Title: Vitis vinifera VIT_07s0191g00030 Ras-related protein Rab11A

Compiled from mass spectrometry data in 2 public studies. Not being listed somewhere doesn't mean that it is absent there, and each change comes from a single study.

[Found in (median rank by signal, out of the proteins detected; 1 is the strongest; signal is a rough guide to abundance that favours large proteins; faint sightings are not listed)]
* leaf petiole	no. 880 of 3900 (1 study)
* leaf petiole (Vitis vinifera with Grapevine red blotch virus)	no. 1100 of 4000 (1 study)

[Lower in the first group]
* berry mesocarp of Niagara Rosada grapevine; post-veraison vs pre-veraison: 3x (n=3)